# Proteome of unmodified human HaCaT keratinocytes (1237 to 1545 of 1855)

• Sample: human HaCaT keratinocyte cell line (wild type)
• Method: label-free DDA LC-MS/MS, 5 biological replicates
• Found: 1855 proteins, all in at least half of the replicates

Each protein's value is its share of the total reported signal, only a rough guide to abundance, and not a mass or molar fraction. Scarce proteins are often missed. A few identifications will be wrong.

| rank | gene | amount (ppm) | found in |
| --- | --- | --- | --- |
| 1237 | SERPINB6 | 59 | 4/5 |
| 1238 | SVIL | 59 | 5/5 |
| 1239 | MACROH2A2 | 59 | 5/5 |
| 1240 | PPP1R7 | 58 | 5/5 |
| 1241 | UFM1 | 58 | 5/5 |
| 1242 | SLC25A24 | 58 | 5/5 |
| 1243 | GOLGA1 | 58 | 5/5 |
| 1244 | SEC23IP | 58 | 5/5 |
| 1245 | ACTR1A/ACTR1B | 58 | 5/5 |
| 1246 | UFD1 | 58 | 5/5 |
| 1247 | GNL1 | 58 | 5/5 |
| 1248 | GNB1 | 58 | 5/5 |
| 1249 | WDR12 | 58 | 5/5 |
| 1250 | ERO1A | 58 | 5/5 |
| 1251 | YWHAB | 57 | 5/5 |
| 1252 | FLII | 57 | 5/5 |
| 1253 | LRRC8A | 57 | 5/5 |
| 1254 | CD151 | 57 | 5/5 |
| 1255 | SEC16A | 57 | 4/5 |
| 1256 | GNB2/GNB4 | 57 | 5/5 |
| 1257 | ENSA | 57 | 5/5 |
| 1258 | DNAH11 | 57 | 5/5 |
| 1259 | TOR3A | 56 | 5/5 |
| 1260 | SRP72 | 56 | 5/5 |
| 1261 | NOB1 | 56 | 5/5 |
| 1262 | TOM1L2 | 56 | 5/5 |
| 1263 | RABGAP1 | 56 | 5/5 |
| 1264 | AURKB | 56 | 3/5 |
| 1265 | HELZ2 | 56 | 5/5 |
| 1266 | SEC23B | 56 | 4/5 |
| 1267 | CD9 | 55 | 5/5 |
| 1268 | UBR4 | 55 | 5/5 |
| 1269 | ATP1B1 | 55 | 5/5 |
| 1270 | F11R | 55 | 5/5 |
| 1271 | ARF4 | 55 | 5/5 |
| 1272 | PYCARD | 55 | 5/5 |
| 1273 | NUDT1 | 55 | 5/5 |
| 1274 | RRAS | 55 | 5/5 |
| 1275 | PKHD1L1 | 55 | 5/5 |
| 1276 | UFL1 | 54 | 5/5 |
| 1277 | ATP5PB | 54 | 5/5 |
| 1278 | TSR1 | 54 | 5/5 |
| 1279 | PSMD13 | 54 | 5/5 |
| 1280 | EMC1 | 54 | 5/5 |
| 1281 | VAV2 | 54 | 3/5 |
| 1282 | PHF3 | 53 | 3/5 |
| 1283 | ANKRD17 | 53 | 4/5 |
| 1284 | SZRD1 | 53 | 3/5 |
| 1285 | SFXN1 | 53 | 5/5 |
| 1286 | MICALL1 | 53 | 4/5 |
| 1287 | SMC1A | 53 | 4/5 |
| 1288 | PAFAH1B3 | 53 | 5/5 |
| 1289 | APEH | 53 | 5/5 |
| 1290 | NCAPG | 52 | 5/5 |
| 1291 | GATAD2B | 52 | 5/5 |
| 1292 | USP5 | 51 | 5/5 |
| 1293 | HARS1 | 51 | 5/5 |
| 1294 | NUP107 | 51 | 5/5 |
| 1295 | ATP6V1A | 51 | 5/5 |
| 1296 | THBS1 | 51 | 5/5 |
| 1297 | PBDC1 | 51 | 5/5 |
| 1298 | PGRMC1 | 51 | 5/5 |
| 1299 | PSMD4 | 51 | 5/5 |
| 1300 | SEC63 | 50 | 5/5 |
| 1301 | GOLGA2 | 50 | 5/5 |
| 1302 | RNPS1 | 50 | 5/5 |
| 1303 | NSDHL | 50 | 5/5 |
| 1304 | ZC3H14 | 50 | 5/5 |
| 1305 | SLTM | 50 | 4/5 |
| 1306 | GEMIN5 | 50 | 5/5 |
| 1307 | STT3A | 50 | 5/5 |
| 1308 | MBOAT7 | 50 | 5/5 |
| 1309 | SUPT6H | 50 | 5/5 |
| 1310 | TBL3 | 50 | 5/5 |
| 1311 | PRPS1 | 50 | 5/5 |
| 1312 | EIF2B4 | 50 | 5/5 |
| 1313 | NOP16 | 50 | 5/5 |
| 1314 | MRPS22 | 49 | 5/5 |
| 1315 | FNTA | 49 | 4/5 |
| 1316 | AHCTF1 | 49 | 5/5 |
| 1317 | RPL37A | 49 | 5/5 |
| 1318 | PTCD3 | 49 | 5/5 |
| 1319 | MRPS34 | 49 | 5/5 |
| 1320 | DKC1 | 49 | 5/5 |
| 1321 | DPM1 | 48 | 5/5 |
| 1322 | YWHAG | 48 | 5/5 |
| 1323 | ACTL6A | 48 | 5/5 |
| 1324 | SRSF10/SRSF12 | 48 | 5/5 |
| 1325 | MAOA | 48 | 5/5 |
| 1326 | OGFR | 48 | 4/5 |
| 1327 | POLDIP3 | 48 | 5/5 |
| 1328 | RPA1 | 48 | 5/5 |
| 1329 | FBLIM1 | 48 | 5/5 |
| 1330 | PPA2 | 47 | 5/5 |
| 1331 | TOP2A | 47 | 5/5 |
| 1332 | TES | 47 | 5/5 |
| 1333 | SEPTIN7 | 47 | 5/5 |
| 1334 | DDX27 | 47 | 4/5 |
| 1335 | GDI1 | 47 | 5/5 |
| 1336 | LARP1 | 47 | 5/5 |
| 1337 | PTGES2 | 47 | 5/5 |
| 1338 | PRMT3 | 47 | 5/5 |
| 1339 | MIA3 | 47 | 5/5 |
| 1340 | GMDS | 47 | 5/5 |
| 1341 | FDXR | 47 | 4/5 |
| 1342 | CSTA | 47 | 5/5 |
| 1343 | POLD2 | 46 | 4/5 |
| 1344 | AIFM1 | 46 | 5/5 |
| 1345 | PCM1 | 46 | 5/5 |
| 1346 | BRAT1 | 46 | 5/5 |
| 1347 | TCERG1 | 46 | 5/5 |
| 1348 | APRT | 46 | 5/5 |
| 1349 | RAVER1 | 46 | 5/5 |
| 1350 | PDXDC1 | 46 | 5/5 |
| 1351 | MYDGF | 46 | 5/5 |
| 1352 | ADNP | 46 | 5/5 |
| 1353 | GGH | 46 | 5/5 |
| 1354 | ANP32E | 46 | 5/5 |
| 1355 | MRPS27 | 46 | 4/5 |
| 1356 | USP7 | 46 | 5/5 |
| 1357 | PTK2B | 46 | 5/5 |
| 1358 | CUL2 | 45 | 5/5 |
| 1359 | DYNC1LI2 | 45 | 5/5 |
| 1360 | HSPBP1 | 45 | 5/5 |
| 1361 | MRPL27 | 45 | 5/5 |
| 1362 | CDC42 | 45 | 5/5 |
| 1363 | RAB8A | 45 | 5/5 |
| 1364 | GLS | 45 | 5/5 |
| 1365 | GAR1 | 45 | 5/5 |
| 1366 | SRSF6 | 45 | 5/5 |
| 1367 | NUP98 | 44 | 5/5 |
| 1368 | CRKL | 44 | 5/5 |
| 1369 | TCOF1 | 44 | 5/5 |
| 1370 | TMEM33 | 44 | 5/5 |
| 1371 | HSD17B12 | 44 | 5/5 |
| 1372 | KPNA6/KPNA5 | 43 | 5/5 |
| 1373 | PPP1CA | 43 | 5/5 |
| 1374 | TST | 43 | 5/5 |
| 1375 | PUS1 | 43 | 5/5 |
| 1376 | NLN | 43 | 5/5 |
| 1377 | VASP | 43 | 5/5 |
| 1378 | NOL9 | 43 | 5/5 |
| 1379 | CKAP2 | 42 | 5/5 |
| 1380 | FMR1 | 42 | 5/5 |
| 1381 | TSN | 42 | 5/5 |
| 1382 | SLC25A1 | 42 | 4/5 |
| 1383 | PTGFRN | 42 | 5/5 |
| 1384 | ANKFY1 | 42 | 5/5 |
| 1385 | CRNKL1 | 42 | 5/5 |
| 1386 | CRYZ | 42 | 5/5 |
| 1387 | ISG15 | 42 | 5/5 |
| 1388 | MRPL24 | 42 | 4/5 |
| 1389 | DNAJB12 | 41 | 5/5 |
| 1390 | TPX2 | 41 | 5/5 |
| 1391 | HAT1 | 41 | 4/5 |
| 1392 | ARPC5 | 41 | 5/5 |
| 1393 | DNAJB6/DNAJB3 | 41 | 5/5 |
| 1394 | CD47 | 41 | 5/5 |
| 1395 | MDC1 | 41 | 5/5 |
| 1396 | CDK5RAP3 | 41 | 5/5 |
| 1397 | BLTP2 | 40 | 4/5 |
| 1398 | RIN1 | 40 | 5/5 |
| 1399 | RALB | 40 | 5/5 |
| 1400 | AIMP2 | 40 | 5/5 |
| 1401 | USO1 | 40 | 5/5 |
| 1402 | EML3 | 40 | 5/5 |
| 1403 | EDF1 | 40 | 5/5 |
| 1404 | ATP6V1G1/ATP6V1G2 | 40 | 5/5 |
| 1405 | ALG1 | 39 | 5/5 |
| 1406 | PSMD9 | 39 | 5/5 |
| 1407 | METAP2 | 39 | 5/5 |
| 1408 | ERLIN2 | 39 | 5/5 |
| 1409 | PNPT1 | 39 | 5/5 |
| 1410 | PITPNA | 39 | 5/5 |
| 1411 | CARS2 | 39 | 5/5 |
| 1412 | EXOSC7 | 39 | 5/5 |
| 1413 | DDX60 | 39 | 5/5 |
| 1414 | CHCHD3 | 39 | 5/5 |
| 1415 | PRPF3 | 39 | 5/5 |
| 1416 | MID1 | 39 | 5/5 |
| 1417 | PPME1 | 39 | 5/5 |
| 1418 | OXSR1 | 38 | 5/5 |
| 1419 | ZNF598 | 38 | 5/5 |
| 1420 | ERP29 | 38 | 5/5 |
| 1421 | SAE1 | 38 | 5/5 |
| 1422 | RAP2B | 38 | 5/5 |
| 1423 | GLG1 | 38 | 5/5 |
| 1424 | SPTLC1 | 38 | 5/5 |
| 1425 | CDH1 | 38 | 5/5 |
| 1426 | SLC12A2 | 38 | 5/5 |
| 1427 | NUP85 | 38 | 5/5 |
| 1428 | RFC3 | 38 | 4/5 |
| 1429 | SRPRB | 37 | 5/5 |
| 1430 | VPS26A | 37 | 5/5 |
| 1431 | CSNK2B | 37 | 5/5 |
| 1432 | UBA2 | 37 | 5/5 |
| 1433 | ACACB | 37 | 5/5 |
| 1434 | F8W031 | 37 | 5/5 |
| 1435 | SUMO1 | 37 | 5/5 |
| 1436 | RPRD1B | 37 | 5/5 |
| 1437 | CSTF3 | 37 | 4/5 |
| 1438 | ATP5ME | 37 | 5/5 |
| 1439 | NUP214 | 37 | 5/5 |
| 1440 | KRT80 | 37 | 5/5 |
| 1441 | NPLOC4 | 37 | 5/5 |
| 1442 | VSNL1 | 36 | 5/5 |
| 1443 | WASL | 36 | 5/5 |
| 1444 | SF1 | 36 | 5/5 |
| 1445 | POLR2C | 36 | 3/5 |
| 1446 | COX6A1/GATC | 36 | 5/5 |
| 1447 | RAP1B | 36 | 5/5 |
| 1448 | CCDC86 | 36 | 5/5 |
| 1449 | DTX3L | 36 | 5/5 |
| 1450 | STAT6 | 36 | 5/5 |
| 1451 | DRG2 | 36 | 5/5 |
| 1452 | GNL3 | 36 | 4/5 |
| 1453 | POLR2G | 36 | 5/5 |
| 1454 | PHF6 | 36 | 5/5 |
| 1455 | ALG2 | 36 | 5/5 |
| 1456 | ZPR1 | 36 | 5/5 |
| 1457 | ARFGAP2 | 35 | 5/5 |
| 1458 | AKR1C3 | 35 | 5/5 |
| 1459 | TAP2 | 35 | 4/5 |
| 1460 | AP1M1 | 35 | 5/5 |
| 1461 | NDUFAB1 | 35 | 5/5 |
| 1462 | ABCF1 | 35 | 5/5 |
| 1463 | IQGAP3 | 35 | 5/5 |
| 1464 | BCR | 35 | 5/5 |
| 1465 | SARNP | 35 | 5/5 |
| 1466 | MRPS18B | 35 | 5/5 |
| 1467 | NMT1 | 35 | 5/5 |
| 1468 | H6PD | 35 | 5/5 |
| 1469 | NUP62 | 35 | 5/5 |
| 1470 | BID | 35 | 5/5 |
| 1471 | CEP170B | 35 | 5/5 |
| 1472 | VAPA | 35 | 5/5 |
| 1473 | TACO1 | 35 | 5/5 |
| 1474 | RBM25 | 34 | 5/5 |
| 1475 | ACAA1 | 34 | 5/5 |
| 1476 | MRRF | 34 | 5/5 |
| 1477 | TBL2 | 34 | 5/5 |
| 1478 | SRPRA | 34 | 5/5 |
| 1479 | MPRIP | 34 | 5/5 |
| 1480 | AP3M1/AP3M2 | 34 | 5/5 |
| 1481 | UTP18 | 34 | 5/5 |
| 1482 | UBE2K | 34 | 4/5 |
| 1483 | PRPF4 | 33 | 5/5 |
| 1484 | SIM1 | 33 | 4/5 |
| 1485 | PRPF40A | 33 | 5/5 |
| 1486 | PRXL2A | 33 | 5/5 |
| 1487 | NUP88 | 33 | 5/5 |
| 1488 | SEC13 | 33 | 5/5 |
| 1489 | ARF6 | 33 | 5/5 |
| 1490 | SAMD9 | 33 | 5/5 |
| 1491 | PPP6C | 33 | 4/5 |
| 1492 | DDX47 | 33 | 5/5 |
| 1493 | SEL1L | 33 | 3/5 |
| 1494 | NELFB | 33 | 5/5 |
| 1495 | KPNA3 | 33 | 5/5 |
| 1496 | HEBP1 | 32 | 5/5 |
| 1497 | SMARCA4 | 32 | 5/5 |
| 1498 | PDCD4 | 32 | 5/5 |
| 1499 | RFC5 | 32 | 5/5 |
| 1500 | SMARCB1 | 32 | 5/5 |
| 1501 | RAE1 | 32 | 5/5 |
| 1502 | PRRC2C | 32 | 3/5 |
| 1503 | CROCC2 | 32 | 5/5 |
| 1504 | PDCD5 | 32 | 5/5 |
| 1505 | RFC2 | 32 | 5/5 |
| 1506 | HIP1 | 32 | 4/5 |
| 1507 | OSBP/OSBP2 | 31 | 5/5 |
| 1508 | COPS2 | 31 | 5/5 |
| 1509 | PRRC2A | 31 | 5/5 |
| 1510 | ALDH9A1 | 31 | 4/5 |
| 1511 | EFHD2 | 31 | 5/5 |
| 1512 | PAWR | 31 | 5/5 |
| 1513 | VPS29 | 31 | 5/5 |
| 1514 | SNW1 | 31 | 5/5 |
| 1515 | MBD1 | 31 | 3/5 |
| 1516 | RBM28 | 31 | 5/5 |
| 1517 | CCDC180 | 31 | 5/5 |
| 1518 | COPS4 | 31 | 5/5 |
| 1519 | DYNC1LI1 | 31 | 5/5 |
| 1520 | NMI | 31 | 5/5 |
| 1521 | OVCA2 | 31 | 5/5 |
| 1522 | LNPEP | 30 | 5/5 |
| 1523 | COX7A2 | 30 | 3/5 |
| 1524 | CD2AP | 30 | 3/5 |
| 1525 | GEMIN4 | 30 | 5/5 |
| 1526 | HIBCH | 30 | 5/5 |
| 1527 | FTO | 30 | 5/5 |
| 1528 | LAMA5 | 30 | 5/5 |
| 1529 | EIF3M | 30 | 5/5 |
| 1530 | HEATR1 | 30 | 5/5 |
| 1531 | YTHDF3 | 30 | 5/5 |
| 1532 | PPP5C | 29 | 5/5 |
| 1533 | SPTLC2 | 29 | 4/5 |
| 1534 | HLA-C | 29 | 5/5 |
| 1535 | NAA15 | 29 | 4/5 |
| 1536 | UGGT1 | 29 | 5/5 |
| 1537 | DDB2 | 29 | 5/5 |
| 1538 | FTSJ3 | 29 | 5/5 |
| 1539 | DNAJC7 | 29 | 5/5 |
| 1540 | GCLC | 29 | 3/5 |
| 1541 | PTPA | 29 | 5/5 |
| 1542 | EPCAM | 28 | 5/5 |
| 1543 | TUBB6 | 28 | 5/5 |
| 1544 | SEC22B | 28 | 5/5 |
| 1545 | MIB1 | 28 | 4/5 |